SLC25A18 – Solute carrier family 25 member 18 in Canis lupus [E2RD58]

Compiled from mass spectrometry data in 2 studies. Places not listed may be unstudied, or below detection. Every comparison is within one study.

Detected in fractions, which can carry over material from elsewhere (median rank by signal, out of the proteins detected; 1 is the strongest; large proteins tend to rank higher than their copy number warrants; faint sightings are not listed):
- duodenum, mucus: #900 of 3300 (1 study)
- jejunum, mucus: #1000 of 3500 (1 study)

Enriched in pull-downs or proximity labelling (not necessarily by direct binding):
- anti-GFP pull-downs from MDCK-C7 cells expressing tagged human claudins or GFP | claudin 10b pull-down vs GFP alone | 2.7× (n=4)
- anti-GFP pull-downs from MDCK-C7 cells expressing tagged human claudins or GFP | claudin 12 pull-down vs GFP alone | 2.2× (n=4)
- anti-GFP pull-downs from MDCK-C7 cells expressing tagged human claudins or GFP | claudin 5 pull-down vs GFP alone | 2× (n=4)